Title: Arabidopsis thaliana EGY1 (Probable zinc metalloprotease EGY1, chloroplastic) [Q949Y5]

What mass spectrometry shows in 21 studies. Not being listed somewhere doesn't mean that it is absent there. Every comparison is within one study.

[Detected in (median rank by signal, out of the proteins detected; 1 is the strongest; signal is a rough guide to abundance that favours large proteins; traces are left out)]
rosette; #1600 of 4600 (2 studies, 1400 to 1700)
leaf; #1700 of 2900 (2 studies, 1400 to 2000)
seedling; #2500 of 4700 (7 studies, 1900 to 3100)
shoot; #2600 of 5200 (4 studies, 1700 to 2900)
whole plant; #2700 of 4600 (3 studies, 2600 to 5400)

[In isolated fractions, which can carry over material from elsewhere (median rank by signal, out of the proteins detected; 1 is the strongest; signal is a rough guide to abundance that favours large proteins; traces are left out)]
shoot, thylakoids; #320 of 2600 (1 study)
chloroplasts; #650 of 3700 (1 study)

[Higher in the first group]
24 h white light vs 0 h (etiolated) — whole seedlings of Arabidopsis thaliana Col-0 grown 3 days in the dark — 1.7x (n=3)
48 h white light vs 0 h (etiolated) — whole seedlings of Arabidopsis thaliana Col-0 grown 3 days in the dark — 1.7x (n=3)
72 h white light vs 0 h (etiolated) — whole seedlings of Arabidopsis thaliana Col-0 grown 3 days in the dark — 3.2x (n=3)
96 h white light vs 0 h (etiolated) — whole seedlings of Arabidopsis thaliana Col-0 grown 3 days in the dark — 3.1x (n=3)

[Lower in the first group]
pNHP2 line vs wild type — leaves of 28-day-old Arabidopsis thaliana plants — 1.7x (n=3)
gun1-101 clpc1 double mutant (20 days) vs wild type (11 days) — seedlings of Arabidopsis thaliana Col-0 — 3x (n=3)
150 mM NaCl for 2 days vs untreated, in Col-0 — seedlings of Arabidopsis thaliana Col-0 — 2x (n=3)